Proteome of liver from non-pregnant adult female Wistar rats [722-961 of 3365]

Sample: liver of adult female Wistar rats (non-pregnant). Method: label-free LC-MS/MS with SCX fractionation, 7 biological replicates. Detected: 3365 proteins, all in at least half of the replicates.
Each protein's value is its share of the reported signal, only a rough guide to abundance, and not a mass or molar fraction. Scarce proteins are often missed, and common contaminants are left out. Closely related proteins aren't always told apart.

rank,gene,protein name,amount (%),found in
722,Rhoa,Transforming protein RhoA,0.016,7/7
723,Rps21,Small ribosomal subunit protein eS21,0.016,7/7
724,Arcn1,Coatomer subunit delta,0.016,7/7
725,Cpq,Carboxypeptidase Q,0.016,7/7
726,Cald1,Non-muscle caldesmon,0.016,7/7
727,Ndufa10,"NADH dehydrogenase [ubiquinone] 1 alpha subcomplex subunit 10, mitochondrial",0.016,7/7
728,Tomm70,Mitochondrial import receptor subunit TOM70,0.016,7/7
729,Tardbp,,0.016,7/7
730,Prodh2,Hydroxyproline dehydrogenase,0.016,7/7
731,Psma3,Proteasome subunit alpha type-3,0.016,7/7
732,Uqcrh,"Cytochrome b-c1 complex subunit 6, mitochondrial",0.016,7/7
733,Clic4,Chloride intracellular channel protein 4,0.016,7/7
734,Myo1b,Unconventional myosin-Ib,0.016,7/7
735,Rmdn2,Regulator of microtubule dynamics protein 2,0.016,7/7
736,Qprt,Nicotinate-nucleotide pyrophosphorylase [carboxylating],0.016,7/7
737,Crp,C-reactive protein,0.016,7/7
738,Lta4h,Leukotriene A-4 hydrolase,0.016,7/7
739,Cycs,"Cytochrome c, somatic",0.015,7/7
740,Mlycd,"Malonyl-CoA decarboxylase, mitochondrial",0.015,7/7
741,Arf1/Arf3/Arf2,ADP-ribosylation factor 1,0.015,7/7
742,Plbd1,Phospholipase B-like 1,0.015,7/7
743,As3mt,Arsenite methyltransferase,0.015,7/7
744,Atl3,Atlastin-3,0.015,7/7
745,H6pd,GDH/6PGL endoplasmic bifunctional protein,0.015,7/7
746,Ndufb10,NADH dehydrogenase [ubiquinone] 1 beta subcomplex subunit 10,0.015,7/7
747,Txndc5,Thioredoxin domain-containing protein 5,0.015,7/7
748,Capzb,F-actin-capping protein subunit beta,0.015,7/7
749,Eif4g1,Eukaryotic translation initiation factor 4 gamma 1,0.015,7/7
750,Adi1,Acireductone dioxygenase,0.015,7/7
751,Gstm7,Glutathione S-transferase,0.015,7/7
752,Spr,Sepiapterin reductase,0.015,7/7
753,Psma2,Proteasome subunit alpha type-2,0.015,7/7
754,Grpel1,"GrpE protein homolog 1, mitochondrial",0.015,7/7
755,Rpl28,Large ribosomal subunit protein eL28,0.015,7/7
756,Eftud2,116 kDa U5 small nuclear ribonucleoprotein component,0.015,7/7
757,Apoh,,0.015,7/7
758,Msra,Mitochondrial peptide methionine sulfoxide reductase,0.015,7/7
759,Gnpnat1,,0.014,7/7
760,Hba-a3,"Hemoglobin alpha, adult chain 3",0.014,7/7
761,Rpl38,Large ribosomal subunit protein eL38,0.014,7/7
762,Pigr,Polymeric immunoglobulin receptor,0.014,7/7
763,Lman2,Lman2 protein,0.014,7/7
764,Psmc5,26S proteasome regulatory subunit 8,0.014,7/7
765,Sccpdh,Saccharopine dehydrogenase-like oxidoreductase,0.014,7/7
766,Txndc17,Thioredoxin domain-containing protein 17,0.014,7/7
767,Cd36,Platelet glycoprotein 4,0.014,7/7
768,Galm,Galactose mutarotase,0.014,7/7
769,Isoc1,Isochorismatase domain-containing protein 1,0.014,7/7
770,Enpp1,Ectonucleotide pyrophosphatase/phosphodiesterase family member 1,0.014,7/7
771,Aldoa,Fructose-bisphosphate aldolase A,0.014,7/7
772,Aprt,Adenine phosphoribosyltransferase,0.014,7/7
773,Copb2,Coatomer subunit beta',0.014,7/7
774,Acsl4,Long-chain-fatty-acid--CoA ligase 4,0.014,7/7
775,Ndufs2,"NADH dehydrogenase [ubiquinone] iron-sulfur protein 2, mitochondrial",0.014,7/7
776,Cox6a1,"Cytochrome c oxidase subunit 6A1, mitochondrial",0.014,7/7
777,Echdc2,Enoyl CoA hydratase domain containing 2,0.014,7/7
778,Psmd1,26S proteasome non-ATPase regulatory subunit 1,0.014,7/7
779,Rpl19,Large ribosomal subunit protein eL19,0.014,7/7
780,Auh,"Methylglutaconyl-CoA hydratase, mitochondrial",0.014,7/7
781,Pcyt2,Ethanolamine-phosphate cytidylyltransferase,0.014,7/7
782,Eif3a,Eukaryotic translation initiation factor 3 subunit A,0.014,7/7
783,Dars1,"Aspartate--tRNA ligase, cytoplasmic",0.014,7/7
784,Rab11b/Rab11a,Ras-related protein Rab-11B,0.014,7/7
785,Galk1,Galactokinase,0.014,7/7
786,Dpysl2,Dihydropyrimidinase-related protein 2,0.014,7/7
787,Ca1,Carbonic anhydrase 1,0.014,7/7
788,Gclc,Glutamate--cysteine ligase catalytic subunit,0.014,7/7
789,Steap4,Metalloreductase STEAP4,0.014,7/7
790,Sfxn1,Sideroflexin-1,0.014,7/7
791,Ppif,"Peptidyl-prolyl cis-trans isomerase F, mitochondrial",0.014,7/7
792,Hibch,"3-hydroxyisobutyryl-CoA hydrolase, mitochondrial",0.014,7/7
793,Q63010,Liver carboxylesterase B-1,0.014,7/7
794,H2az1,Histone H2A.Z,0.014,7/7
795,Pyroxd2,Pyridine nucleotide-disulfide oxidoreductase domain-containing protein 2,0.013,7/7
796,Cstb,Cystatin-B,0.013,7/7
797,Mvp,Major vault protein,0.013,7/7
798,Ywhag,14-3-3 protein gamma,0.013,7/7
799,Cyp4a14,Cytochrome P450 4A14,0.013,7/7
800,Fetub,Fetuin-B,0.013,7/7
801,RT1-A2,"RT1 class I, A2",0.013,7/7
802,Abcb11,Bile salt export pump,0.013,7/7
803,Gldc,Glycine cleavage system P protein,0.013,7/7
804,Ndufv2,"NADH dehydrogenase [ubiquinone] flavoprotein 2, mitochondrial",0.013,7/7
805,Nit1,Deaminated glutathione amidase,0.013,7/7
806,Mcfd2,Multiple coagulation factor deficiency protein 2 homolog,0.013,7/7
807,Ndufb9,NADH dehydrogenase [ubiquinone] 1 beta subcomplex subunit 9,0.013,7/7
808,Gstt1,Glutathione S-transferase theta-1,0.013,7/7
809,Vps35,Vacuolar protein sorting-associated protein 35,0.013,7/7
810,Ahsg,Alpha-2-HS-glycoprotein,0.013,7/7
811,Kars1,Lysine--tRNA ligase,0.013,7/7
812,Anxa11,Annexin,0.013,7/7
813,Atox1,Copper transport protein ATOX1,0.013,7/7
814,Cacybp,Calcyclin-binding protein,0.013,7/7
815,Rps27l,Small ribosomal subunit protein eS27-like,0.013,7/7
816,Farsb,Phenylalanine--tRNA ligase beta subunit,0.013,7/7
817,Alcam,CD166 antigen,0.013,7/7
818,Pipox,Pipecolic acid oxidase,0.013,7/7
819,Serpina3c,"Serine (or cysteine) proteinase inhibitor, clade A, member 3C",0.013,7/7
820,Aspg,60 kDa lysophospholipase,0.012,7/7
821,Rps26,Small ribosomal subunit protein eS26,0.012,7/7
822,LOC683884,Acyl carrier protein,0.012,7/7
823,Pdlim1,PDZ and LIM domain protein 1,0.012,7/7
824,Snx2,Sorting nexin-2,0.012,7/7
825,Hnrnpd,Heterogeneous nuclear ribonucleoprotein D0,0.012,7/7
826,Eif5,Eukaryotic translation initiation factor 5,0.012,7/7
827,Cyp4f1,Cytochrome P450 4F1,0.012,7/7
828,Iars1,"Isoleucine--tRNA ligase, cytoplasmic",0.012,7/7
829,Kpnb1,Importin subunit beta-1,0.012,7/7
830,Ywhab,14-3-3 protein beta/alpha,0.012,7/7
831,Txnrd2,"Thioredoxin reductase 2, mitochondrial",0.012,7/7
832,Ddx3y,,0.012,7/7
833,Ugt2a3,UDP glucuronosyltransferase family 2 member A3,0.012,7/7
834,Lias,"Lipoyl synthase, mitochondrial",0.012,6/7
835,Ambp,Protein AMBP,0.012,7/7
836,Nucb2,Nucleobindin-2,0.012,7/7
837,Gss,Glutathione synthetase,0.012,7/7
838,Actn1,Alpha-actinin-1,0.012,7/7
839,Sec22b,Vesicle-trafficking protein SEC22b,0.012,7/7
840,Fdft1,Squalene synthase,0.012,7/7
841,Syncrip,Heterogeneous nuclear ribonucleoprotein Q,0.012,7/7
842,Hnrnpa0,Heterogeneous nuclear ribonucleoprotein A0,0.012,7/7
843,Nherf1,Na(+)/H(+) exchange regulatory cofactor NHE-RF1,0.012,7/7
844,Pls1,Plastin 1,0.012,7/7
845,Acsm2,medium-chain acyl-CoA ligase,0.012,7/7
846,RGD1309362,Interferon-gamma-inducible GTPase Ifgga1 protein,0.011,7/7
847,Cryz,Quinone oxidoreductase,0.011,7/7
848,Acacb,acetyl-CoA carboxylase,0.011,7/7
849,Ndufs4,"NADH dehydrogenase [ubiquinone] iron-sulfur protein 4, mitochondrial",0.011,7/7
850,Anp32a,Acidic leucine-rich nuclear phosphoprotein 32 family member A,0.011,7/7
851,Acad9,"Complex I assembly factor ACAD9, mitochondrial",0.011,7/7
852,Cd81,CD81 antigen,0.011,7/7
853,Dsp,Desmoplakin,0.011,7/7
854,P01835,"Ig kappa chain C region, B allele",0.011,7/7
855,Ndufa5,NADH dehydrogenase [ubiquinone] 1 alpha subcomplex subunit 5,0.011,7/7
856,Naxe,NAD(P)H-hydrate epimerase,0.011,7/7
857,Sec13,Protein SEC13 homolog,0.011,7/7
858,Asgr2,Asialoglycoprotein receptor 2,0.011,7/7
859,Flna,,0.011,7/7
860,Ubap2l,,0.011,7/7
861,Uqcrq,Cytochrome b-c1 complex subunit 8,0.011,7/7
862,Aldh5a1,"Succinate-semialdehyde dehydrogenase, mitochondrial",0.011,7/7
863,Arpc2,Actin-related protein 2/3 complex subunit 2,0.011,7/7
864,Ndufa8,NADH dehydrogenase [ubiquinone] 1 alpha subcomplex subunit 8,0.011,7/7
865,Usp5,Ubiquitin carboxyl-terminal hydrolase,0.011,7/7
866,Upf1,Regulator of nonsense transcripts 1,0.011,7/7
867,Serpina3k,Serine protease inhibitor A3K,0.011,7/7
868,Acad8,"Acyl-CoA dehydrogenase family, member 8",0.011,7/7
869,Ckb,Creatine kinase B-type,0.011,7/7
870,Lasp1,LIM and SH3 domain protein 1,0.011,7/7
871,Entpd5,Ectonucleoside triphosphate diphosphohydrolase 5,0.011,7/7
872,Ufm1,Ubiquitin-fold modifier 1,0.011,7/7
873,Bsg,Basigin,0.011,7/7
874,Psmc4,26S proteasome regulatory subunit 6B,0.011,7/7
875,Ahsa1,Activator of 90 kDa heat shock protein ATPase homolog 1,0.011,7/7
876,Psmc1,26S proteasome regulatory subunit 4,0.011,7/7
877,Nsfl1c,NSFL1 cofactor p47,0.01,7/7
878,Timm8a,Mitochondrial import inner membrane translocase subunit Tim8 A,0.01,7/7
879,Pmm2,Phosphomannomutase,0.01,7/7
880,Idi1,Isopentenyl-diphosphate Delta-isomerase 1,0.01,7/7
881,Mrc1,Macrophage mannose receptor 1,0.01,7/7
882,Apoa4,Apolipoprotein A-IV,0.01,7/7
883,Opa1,"Dynamin-like GTPase OPA1, mitochondrial",0.01,7/7
884,Cpox,"Oxygen-dependent coproporphyrinogen-III oxidase, mitochondrial",0.01,7/7
885,Ywhaq,14-3-3 protein theta,0.01,7/7
886,Ugt2b37,UDP-glucuronosyltransferase,0.01,7/7
887,Glrx3,Glutaredoxin-3,0.01,7/7
888,Cyb5b,Cytochrome b5 type B,0.01,7/7
889,Hnrnpa1,Heterogeneous nuclear ribonucleoprotein A1,0.01,7/7
890,Eif1,Eukaryotic translation initiation factor 1,0.01,7/7
891,Cpped1,Serine/threonine-protein phosphatase CPPED1,0.01,7/7
892,Gars1,Glycine--tRNA ligase,0.0099,7/7
893,Apeh,Acylamino-acid-releasing enzyme,0.0099,7/7
894,Eif2s2,,0.0099,7/7
895,Vwa5a,von Willebrand factor A domain-containing protein 5A,0.0099,7/7
896,Psmd2,26S proteasome non-ATPase regulatory subunit 2,0.0099,7/7
897,Dhcr7,7-dehydrocholesterol reductase,0.0099,7/7
898,Dnm2,Dynamin-2,0.0099,7/7
899,Snx5,Sorting nexin-5,0.0099,7/7
900,Gpd1l,Glycerol-3-phosphate dehydrogenase,0.0098,7/7
901,Kyat1,Kynurenine--oxoglutarate transaminase 1,0.0098,7/7
902,Cluh,Clustered mitochondria protein homolog,0.0098,7/7
903,Nars1,"Asparagine--tRNA ligase, cytoplasmic",0.0098,7/7
904,Cast,Calpastatin,0.0098,7/7
905,Lypla1,Acyl-protein thioesterase 1,0.0097,7/7
906,Rab2a,Ras-related protein Rab-2A,0.0097,7/7
907,Hebp1,Heme-binding protein 1,0.0097,7/7
908,Rpl35a,Large ribosomal subunit protein eL33,0.0096,7/7
909,Rab14,Ras-related protein Rab-14,0.0096,7/7
910,Ptgr3,15-oxoprostaglandin 13-reductase,0.0095,7/7
911,Rdh11,NADP-retinol dehydrogenase,0.0095,7/7
912,Arpc4,,0.0095,7/7
913,Cenpv,Centromere protein V,0.0095,7/7
914,Lactb2,Endoribonuclease LACTB2,0.0095,7/7
915,B2m,Beta-2-microglobulin,0.0095,7/7
916,Rpl35,Large ribosomal subunit protein uL29,0.0094,7/7
917,Ppp1cb,Serine/threonine-protein phosphatase PP1-beta catalytic subunit,0.0094,7/7
918,Eif2s1,Eukaryotic translation initiation factor 2 subunit 1,0.0094,7/7
919,Cpt1a,"Carnitine O-palmitoyltransferase 1, liver isoform",0.0094,7/7
920,Tmed9,Transmembrane emp24 domain-containing protein 9,0.0094,7/7
921,Abce1,ATP binding cassette subfamily E member 1,0.0094,7/7
922,Ehd1,EH domain-containing protein 1,0.0094,7/7
923,Timm44,Mitochondrial import inner membrane translocase subunit TIM44,0.0093,7/7
924,Sds,L-serine dehydratase/L-threonine deaminase,0.0093,7/7
925,Ctnnb1,Catenin beta-1,0.0093,7/7
926,Cope,Coatomer subunit epsilon,0.0093,7/7
927,Itpa,Inosine triphosphate pyrophosphatase,0.0093,7/7
928,Rab18,Ras-related protein Rab-18,0.0092,7/7
929,Ctnnd1,Catenin delta 1,0.0092,7/7
930,Psmb2,Proteasome subunit beta type-2,0.0092,7/7
931,Gas2,Growth arrest-specific protein 2,0.0091,7/7
932,Tpp2,Tripeptidyl-peptidase 2,0.0091,7/7
933,Etf1,Eukaryotic peptide chain release factor subunit 1,0.0091,7/7
934,Gys2,"Glycogen [starch] synthase, liver",0.0091,7/7
935,Rpl36,Large ribosomal subunit protein eL36,0.009,7/7
936,Glod4,Glyoxalase domain-containing protein 4,0.009,7/7
937,Sec63,Translocation protein SEC63 homolog,0.009,7/7
938,Psmb3,Proteasome subunit beta type-3,0.0089,7/7
939,Ywhah,14-3-3 protein eta,0.0089,7/7
940,Nomo1,Nodal modulator 1,0.0089,7/7
941,Hdgf,Hepatoma-derived growth factor,0.0088,7/7
942,Sec24a,"SEC24 homolog A, COPII coat complex component",0.0088,7/7
943,Fkbp8,Peptidyl-prolyl cis-trans isomerase FKBP8,0.0088,7/7
944,Ttc36,Tetratricopeptide repeat protein 36,0.0087,7/7
945,Cnpy2,Canopy FGF signaling regulator 2,0.0087,7/7
946,Plaa,Phospholipase A-2-activating protein,0.0087,7/7
947,Psmd3,,0.0087,7/7
948,Tfg,"RCG52996, isoform CRA_a",0.0087,7/7
949,Aspdh,Aspartate dehydrogenase domain-containing protein,0.0087,7/7
950,Vapa,Vesicle-associated membrane protein-associated protein A,0.0087,7/7
951,Mecr,"Enoyl-[acyl-carrier-protein] reductase, mitochondrial",0.0087,7/7
952,Ctsb,Cathepsin B,0.0087,7/7
953,Fkbp3,Peptidyl-prolyl cis-trans isomerase,0.0086,7/7
954,Glrx,Glutaredoxin-1,0.0086,7/7
955,Paics,Bifunctional phosphoribosylaminoimidazole carboxylase/phosphoribosylaminoimidazole succinocarboxamide synthetase,0.0086,7/7
956,Psmd12,26S proteasome non-ATPase regulatory subunit 12,0.0086,7/7
957,Ces1c,Carboxylic ester hydrolase,0.0086,7/7
958,Nme1,Nucleoside diphosphate kinase A,0.0086,7/7
959,Rab5c,small monomeric GTPase,0.0085,7/7
960,Lss,Lanosterol synthase,0.0085,7/7
961,Keg1,Glycine N-acyltransferase-like protein Keg1,0.0085,7/7